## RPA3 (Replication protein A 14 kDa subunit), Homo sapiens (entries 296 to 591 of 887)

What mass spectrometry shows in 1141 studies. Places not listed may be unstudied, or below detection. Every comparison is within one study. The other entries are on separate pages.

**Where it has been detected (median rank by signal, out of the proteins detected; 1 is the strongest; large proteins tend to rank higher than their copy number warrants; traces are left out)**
LN-18 cells; #1100 of 2300 (1 study)
hTERT RPE-1 cells; #2000 of 7800 (2 studies, 600 to 3400)
peripheral blood mononuclear cells; #1800 of 6100 (4 studies, 430 to 3700)
type 2 skeletal muscle fibers; #1000 of 1900 (1 study)
cultured cancer cells; #2100 of 8300 (1 study)
KG-1 cells; #1800 of 6000 (1 study)
anus; #1200 of 2600 (1 study)
A549 cells (Homo sapiens with Human adenovirus C serotype 5); #1700 of 5600 (1 study)
monocyte-derived mature dendritic cells (Homo sapiens with Human alphaherpesvirus 2); #1400 of 3900 (1 study)
visceral adipose tissue; #910 of 1600 (1 study)
ACHN cells; #1300 of 3400 (1 study)
umbilical vein endothelial cells; #1700 of 5600 (4 studies, 820 to 2800)
monocyte-derived macrophages; #1500 of 4300 (7 studies, 880 to 2300)
SW480 and SW620 cells; #1400 of 3700 (1 study)
NCI-H23 cells; #1700 of 5400 (2 studies, 1100 to 2300)
KGN cells; #1500 of 4100 (3 studies, 800 to 1500)
head and neck squamous cell carcinoma tumor; #2200 of 9200 (1 study)
type 1 skeletal muscle fibers; #1000 of 1900 (1 study)
A549 cells; #1900 of 6500 (24 studies, middle half 1300 to 2600)
1321N1 cells; #2400 of 11000 (1 study)
mature monocyte-derived dendritic cells (Homo sapiens with human herpesvirus 1); #1400 of 3800 (1 study)
iPSC-derived dopaminergic neurons; #2200 of 8800 (1 study)
trophoblast stem cells; #1700 of 5200 (2 studies, 1100 to 2300)
microglia; #2000 of 7200 (1 study)
gastric cancer cell lines; #2000 of 7500 (1 study)
SET-2 cells; #1800 of 5900 (1 study)
LPS141 cells; #1900 of 6600 (1 study)
Caki-1 cells; #1200 of 2800 (2 studies, 1100 to 1400)
SIG-M5 cells; #1800 of 5800 (1 study)
HepG2 cells; #1900 of 6400 (18 studies, middle half 1500 to 2700)
adipose tissue mast cells; #1300 of 3000 (1 study)
skin mast cells; #1300 of 2900 (1 study)
MDA-MB-231 cells; #1500 of 4200 (33 studies, middle half 970 to 2100)
H4 cells; #1700 of 5100 (1 study)
urinary bladder; #1600 of 4600 (1 study)
organotypic epidermis; #2000 of 6700 (1 study)
WM-266-4 cells; #1200 of 2500 (1 study)
colon organoids; #1700 of 4800 (2 studies, 920 to 2400)
iPSC-derived cardiac cells; #2000 of 6800 (1 study)
fibroblasts; #2000 of 6800 (5 studies, 1700 to 4400)
2102Ep cells; #1400 of 3200 (1 study)
AGS cells; #1800 of 5300 (3 studies, 1600 to 2300)
pancreatic cancer cell lines; #1400 of 3500 (1 study)
brain endothelial cells; #2200 of 8500 (1 study)
pluripotent stem cell-derived neurons; #1500 of 4100 (1 study)
glioblastoma stem cells; #1300 of 2900 (2 studies, 990 to 1600)
monocyte-derived mature dendritic cells (Homo sapiens with Human alphaherpesvirus 1); #1500 of 3900 (1 study)
THP-1 cells; #1600 of 4400 (13 studies, middle half 1300 to 2100)
C1R cells; #1200 of 2200 (1 study)
circulating osteoprogenitor cells; #1300 of 2900 (1 study)
Mono-Mac-6 cells; #1900 of 6000 (1 study)
SK-N-SH cells (Homo sapiens with West Nile virus); #1400 of 3200 (1 study)
SK-N-SH cells; #1400 of 3300 (1 study)
oocytes; #1100 of 1900 (1 study)
acute myeloid leukemia cells; #1600 of 4300 (1 study)
adipose-derived stem cells; #1400 of 3100 (1 study)
lentoid bodies; #2300 of 8700 (1 study)
DKFZ-BT40 cells; #1900 of 5600 (1 study)
vertebra; #1900 of 5700 (1 study)
pelvis; #1800 of 5400 (1 study)
coronary artery endothelial cells; #1600 of 3900 (4 studies, 900 to 2400)
ERα-CALUX cells; #1700 of 4700 (1 study)
prostate cancer organoids; #2100 of 7100 (1 study)
THP-1 macrophages; #1900 of 5500 (7 studies, 1200 to 3500)
primary hepatocytes; #1900 of 5400 (2 studies, 1700 to 2000)
KYSE-270 cells; #2300 of 8300 (1 study)
LUHMES cells; #1800 of 4700 (2 studies, 1500 to 2000)
293T cells (Homo sapiens with Severe acute respiratory syndrome coronavirus 2); #2200 of 7600 (1 study)
cardiac endothelial cells; #2400 of 8400 (1 study)
SQ20B cells; #1500 of 3200 (1 study)
SK-N-SH cells (Homo sapiens with Japanese encephalitis virus); #1400 of 3200 (1 study)
adrenal medulla; #1300 of 2400 (1 study)
NLF cells; #1500 of 3600 (1 study)
MKN cells; #1200 of 2200 (1 study)
liver endothelial cells; #2400 of 8400 (1 study)
JSQ-3 cells; #1500 of 3300 (1 study)
U251 cells; #1900 of 5400 (3 studies, 1600 to 3000)
ML-2 cells; #2000 of 5800 (1 study)
lung endothelial cells; #2400 of 8500 (1 study)
A673 cells; #2000 of 5900 (2 studies, 1900 to 2100)
aortic endothelial cells; #2000 of 6100 (2 studies)
aortic valve; #1600 of 3800 (1 study)
PNT1A cells; #1900 of 5300 (1 study)
THP-1 cells (Homo sapiens with Mycobacterium marinum); #1400 of 3100 (1 study)
iPSC-derived retinal pigment epithelium; #2300 of 7600 (1 study)
renal proximal tubular epithelial cells (Homo sapiens with BK polyomavirus); #2300 of 7500 (1 study)
blood neutrophils; #1600 of 3900 (8 studies, middle half 920 to 2000)
H1688 cells; #1200 of 2200 (1 study)
Caki-2 cells; #1500 of 3300 (1 study)
bone marrow mesenchymal progenitor cells; #1500 of 3500 (1 study)
kidney endothelial cells; #2400 of 8500 (1 study)
HCA2 fibroblasts; #1200 of 2000 (1 study)
epidermis; #1300 of 2600 (1 study)
UM-UC-3 cells; #1700 of 4100 (2 studies, 1400 to 1900)
LS174T cells; #1800 of 4700 (2 studies)
tumor-associated macrophages; #1800 of 4700 (2 studies)
lymphoblastoid cells; #1600 of 3600 (2 studies, 970 to 2200)
kidney; #1800 of 4700 (2 studies, 1600 to 2000)
tear fluid; #1500 of 3100 (2 studies, 980 to 2000)
HPAF-II cells; #1600 of 3800 (2 studies, 1300 to 1900)
JHOC-5 cells; #2200 of 6900 (2 studies, 1900 to 2500)
AsPC-1 cells; #1900 of 5300 (2 studies, 1700 to 2200)
HPNE cells; #1900 of 4900 (1 study)
HFFF-TERT fibroblasts (Homo sapiens with human cytomegalovirus); #2000 of 5800 (1 study)
SNU-C5 cells (Homo sapiens with Escherichia coli); #2600 of 9100 (1 study)
amygdala; #1100 of 1700 (1 study)
LNCaP-abl cells; #1200 of 1900 (1 study)
paraganglioma; #1600 of 3500 (1 study)
IGROV1 cells; #1900 of 5200 (1 study)
MEL202 R625G-DEG cells; #2400 of 7900 (1 study)
parietal cortex; #1600 of 3700 (1 study)
HFF-1 cells; #2300 of 7200 (2 studies, 2000 to 2600)
Capan-2 cells; #1300 of 2400 (3 studies, 1000 to 1600)
NCI-H1650 cells; #1600 of 3300 (1 study)
brain; #1900 of 4900 (4 studies, 1300 to 2500)
testis; #2100 of 5700 (1 study)
tumor interstitial fluid; #1300 of 2200 (1 study)
intermediate monocytes; #1800 of 4100 (1 study)
renal proximal tubular epithelial cells; #2400 of 7500 (1 study)
keratinocytes; #1800 of 4200 (4 studies, 1200 to 2800)
451Lu cells; #1700 of 4000 (1 study)
left ventricle; #1900 of 5000 (5 studies, 1700 to 3200)
skin-derived mast cells; #1800 of 4100 (1 study)
Caco-2 cells (Homo sapiens with Severe acute respiratory syndrome coronavirus 2); #2000 of 5100 (4 studies, 970 to 2800)
dentate gyrus; #1900 of 4900 (1 study)
KMS-34 cells; #1900 of 4700 (1 study)
high-grade glioma; #1900 of 4600 (1 study)
hepatocyte spheroids; #1500 of 3100 (1 study)
SNU-C5 cells; #2500 of 8000 (1 study)
skin; #1700 of 3700 (3 studies, 1200 to 1900)
OECM-1 cells; #2300 of 6700 (1 study)
Huh7 cells (Homo sapiens with Severe acute respiratory syndrome coronavirus 2); #2100 of 5900 (2 studies, 1300 to 2900)
heart left ventricle; #2100 of 5500 (3 studies, 1900 to 3700)
dermal fibroblasts; #2100 of 5800 (5 studies, 2100 to 2900)
skull; #1800 of 4200 (2 studies, 1700 to 2000)
cervical squamous cell carcinoma cells; #2200 of 6300 (1 study)
HFE cells; #1100 of 1700 (1 study)
prostate; #1400 of 2500 (3 studies, 1300 to 2500)
N/TERT keratinocytes; #1900 of 4700 (1 study)
H292 cells; #1100 of 1700 (1 study)
iPSC-derived neurons; #2300 of 6800 (6 studies, 370 to 3500)
SK-MEL-28 cells; #2400 of 7000 (2 studies, 2000 to 2700)
fibroblasts (Homo sapiens with human cytomegalovirus); #2300 of 6600 (1 study)
pancreatic tumor; #2600 of 8200 (2 studies, 2500 to 2600)
colorectal tumor; #2000 of 5100 (4 studies, 1500 to 3700)
olfactory neuroepithelial cells; #1600 of 2900 (1 study)
MCF10A cells; #2000 of 4900 (8 studies, middle half 1700 to 2700)
mammary xenograft tumor (Homo sapiens with Mus musculus); #2600 of 8100 (1 study)
H226 cells; #1600 of 3100 (1 study)
skin fibroblasts; #1900 of 4500 (5 studies, 1300 to 4500)
SKOV3-IP1 cells; #2300 of 6300 (1 study)
enteroids; #2300 of 6300 (1 study)
A431/CCKBR cells; #1700 of 3500 (1 study)
SiHa cells (Homo sapiens with Human papillomavirus type 16); #1800 of 3900 (1 study)
hepatocytes; #1900 of 4500 (3 studies, 1200 to 3500)
colon mucosa; #1700 of 3300 (3 studies, 1600 to 1900)
BT-549 cells; #2200 of 5900 (4 studies, 940 to 3400)
NB1 cells; #2700 of 8300 (2 studies, 940 to 4400)
iPSC-derived microglia; #2000 of 4800 (4 studies, 1300 to 3000)
thyroid gland; #1900 of 4100 (2 studies, 1500 to 2200)
dental pulp stem cells; #1900 of 4400 (1 study)
HFFF2 cells (Homo sapiens with Human betaherpesvirus 5); #2400 of 6800 (1 study)
jejunal enteroids; #2400 of 6700 (1 study)
Hs 766T cells; #1400 of 2400 (2 studies, 1300 to 1600)
UMRC-2 cells; #1400 of 2400 (1 study)
PL45 cells; #1500 of 2500 (1 study)
Ewing sarcoma xenograft tumors (Homo sapiens with Mus musculus); #2200 of 5600 (1 study)
Calu-3 cells (Homo sapiens with Severe acute respiratory syndrome coronavirus 2); #2500 of 7400 (4 studies, 1000 to 3500)
cancer cell lines; #2500 of 6900 (2 studies, 1800 to 3100)
synovial membrane; #2500 of 7000 (1 study)
ABC-1 cells; #1700 of 3300 (1 study)
subcutaneous adipose tissue; #1800 of 3600 (2 studies, 1100 to 2500)
intestinal epithelial cell monolayers; #2200 of 5500 (1 study)
SW1463 cells; #2800 of 8600 (1 study)
SCC61 cells; #1700 of 3300 (1 study)
synovial fibroblasts; #1900 of 4100 (2 studies, 1400 to 2400)
ARPE-19 cells; #2400 of 6600 (2 studies, 1200 to 3600)
lymph node; #1300 of 2000 (1 study)
adrenal gland; #2100 of 4900 (2 studies, 1600 to 2600)
SU.86.86 cells; #2700 of 7900 (1 study)
HUVEC; #2600 of 7500 (4 studies, 1700 to 3800)
RPTEC/TERT1 cells; #1700 of 3300 (2 studies, 1200 to 2200)
glioblastoma tumor; #1700 of 3100 (1 study)
urothelial cells (Homo sapiens with BK polyomavirus); #2600 of 7500 (1 study)
OCI-AML5 cells; #2300 of 5900 (1 study)
low-grade serous ovarian carcinoma cell lines; #2200 of 5500 (1 study)
iPSC-derived neuronal cells; #2600 of 7600 (1 study)
cortical organoids; #2100 of 4900 (4 studies, 560 to 3000)
urothelial cells; #2600 of 7500 (1 study)
pancreatic duct-like organoids; #2200 of 5200 (2 studies, 1700 to 2700)
CD4+ CAR-T cells; #2200 of 5100 (1 study)
right atrial appendage; #1900 of 3900 (1 study)
craniopharyngioma; #1800 of 3600 (1 study)
PSN1 cells; #2900 of 8900 (1 study)
breast tumor; #2100 of 4600 (5 studies, 1300 to 4600)
KM12SM cells; #2500 of 6700 (1 study)
myoblasts; #1400 of 2000 (1 study)
foreskin fibroblasts; #1900 of 3900 (2 studies, 1800 to 2100)
HepaRG cells; #1500 of 2300 (2 studies, 1300 to 1600)
RH36 cells; #2000 of 4300 (1 study)
stem cell-derived cerebral organoids; #2300 of 5600 (1 study)
CaOV3 cells; #2200 of 5000 (1 study)
U1 cells (Homo sapiens with Human immunodeficiency virus 1); #2500 of 6400 (1 study)
CuFi-5 cells; #1900 of 3700 (1 study)
SUIT-2 cells; #1500 of 2300 (2 studies, 1400 to 1600)
sputum; #1600 of 2600 (1 study)
TT cells; #2800 of 8100 (1 study)
KM12C cells; #2600 of 6800 (1 study)
CHLA-266 cells; #1600 of 2700 (1 study)
lung tumor; #2200 of 4700 (5 studies, 1800 to 2800)
C-28/I2 cells; #2000 of 3800 (1 study)
A549 cells (Homo sapiens with Influenza A virus); #2700 of 7100 (4 studies, 1100 to 5600)
TIG-3 cells; #2600 of 6700 (1 study)
Ishikawa cells; #2300 of 5400 (2 studies, 1000 to 3700)
blood outgrowth endothelial cells; #2900 of 8300 (1 study)
skeletal muscle; #1800 of 3200 (5 studies, 1100 to 2000)
infrarenal aorta; #1600 of 2300 (1 study)
DAOY cells; #2500 of 5900 (2 studies, 1200 to 3800)
epithelial cells; #1700 of 2900 (1 study)
podocytes; #1600 of 2400 (1 study)
frontal cortex; #2000 of 3900 (4 studies, 1600 to 3800)
carotid artery; #1500 of 2200 (1 study)
Calu-3 cells; #2800 of 7400 (2 studies, 2300 to 3300)
right atrium; #2400 of 5300 (1 study)
HSMM-C3 cells; #2100 of 4100 (1 study)
liver metastasis; #2800 of 7000 (1 study)
GP2d cells; #2600 of 6200 (1 study)
BE(2)-C cells; #2500 of 5400 (2 studies, 2100 to 2800)
HFFF-TERT fibroblasts (Homo sapiens with Human betaherpesvirus 5); #2900 of 7800 (1 study)
HFFF-TERT fibroblasts (Homo sapiens with Vaccinia virus); #2800 of 6900 (2 studies, 2200 to 3400)
MCF7 and T47D cells; #2900 of 7400 (1 study)
ES-2 cells; #2300 of 4800 (1 study)
muscle-tendon tissue; #1800 of 3000 (1 study)
femoral artery; #2000 of 3600 (1 study)
coronary artery smooth muscle cells; #2000 of 3600 (2 studies, 1600 to 2500)
Burkitt lymphoma tumor; #2300 of 4900 (1 study)
BJ fibroblasts; #1700 of 2500 (1 study)
HFF-1 cells (Homo sapiens with Human betaherpesvirus 5); #2400 of 5100 (1 study)
HT-1080 cells; #2400 of 5000 (5 studies, 1500 to 3300)
astrocytes; #1900 of 3200 (2 studies, 1600 to 2200)
BT-20 cells; #2600 of 6000 (2 studies, 850 to 4400)
dermal microvascular endothelial cells; #2700 of 6700 (2 studies, 2200 to 3300)
MD55A3 cells; #2900 of 7700 (1 study)
OVSAHO cells; #2400 of 5000 (1 study)
endothelial cells; #2200 of 4300 (1 study)
low-density neutrophils; #1900 of 3200 (1 study)
cartilage chondrocytes; #1900 of 3100 (1 study)
HFFF-TERT fibroblasts; #2800 of 6900 (2 studies, 2200 to 3400)
Tig120 fibroblasts; #2000 of 3500 (1 study)
brain microvascular endothelial cells; #2400 of 4900 (5 studies, 1800 to 2900)
colon; #2300 of 4400 (5 studies, 1100 to 2400)
macrophages; #2100 of 3900 (1 study)
A-498 cells; #2500 of 5300 (2 studies, 1800 to 3300)
mitral valve; #1900 of 3000 (1 study)
occipital cortex; #2100 of 3800 (1 study)
LS180 cells; #3600 of 11000 (1 study)
bone marrow mesenchymal stromal cells; #2400 of 4800 (2 studies, 1900 to 3000)
SK-OV-3 cells; #2300 of 4400 (4 studies, 1100 to 3100)
OMM2.3 cells; #2000 of 3300 (1 study)
granulosa cells; #2400 of 4600 (3 studies, 1600 to 2500)
BT40 cells; #2400 of 4600 (1 study)
left atrium; #2500 of 5300 (1 study)
cholangiocytes; #3000 of 7500 (1 study)
temporal lobe; #2200 of 3800 (1 study)
monocytes (Homo sapiens with Zika virus); #1900 of 2800 (1 study)
spleen; #2000 of 3200 (1 study)
myocardium; #1900 of 2800 (1 study)
liver; #2500 of 4800 (14 studies, middle half 2200 to 3100)
cardiac microtissue; #2000 of 3300 (1 study)
bronchial epithelial cells; #2600 of 5500 (1 study)
cancer-associated fibroblasts; #2900 of 6700 (2 studies, 2900 to 3000)
BxPC-3 cells; #2100 of 3300 (3 studies, 1300 to 2100)
VL-17A cells; #2800 of 6100 (1 study)
NCI-H838 cells; #2000 of 3100 (1 study)
monocytes; #2000 of 3000 (3 studies, 1300 to 2000)
iPSC-derived astrocytes; #3000 of 6800 (4 studies, 1600 to 4100)
NALM-6 cells; #3300 of 8100 (1 study)
colorectal adenoma; #2600 of 5200 (2 studies, 2200 to 3100)
trophectoderm stem cells; #2000 of 3000 (1 study)
RERF-LC-KJ cells; #2100 of 3300 (1 study)
OE33 cells; #2800 of 5500 (1 study)
KM12 cells; #3100 of 6700 (1 study)
nasal epithelium ALI culture; #2500 of 4300 (1 study)
ileum; #2200 of 3500 (1 study)
internal thoracic artery endothelial cells; #2100 of 3000 (1 study)
luminal progenitor cells; #2900 of 5800 (1 study)
bile duct; #2600 of 4600 (1 study)
LS1034 cells; #3300 of 7900 (1 study)
TEX cells; #3100 of 6800 (1 study)
HaCaT cells (Homo sapiens with Human alphaherpesvirus 1); #2900 of 5800 (1 study)
urothelial tumor cells; #2300 of 3700 (1 study)
cerebral cortex; #2800 of 5500 (2 studies, 2600 to 3000)
nasal epithelium ALI culture (Homo sapiens with Severe acute respiratory syndrome coronavirus 2); #2500 of 4300 (1 study)
gingival fibroblasts (Homo sapiens with Human alphaherpesvirus 1); #2800 of 5200 (1 study)
transplanted colon organoids; #2700 of 4700 (1 study)
Hs 578T cells; #2900 of 5600 (2 studies, 2000 to 3900)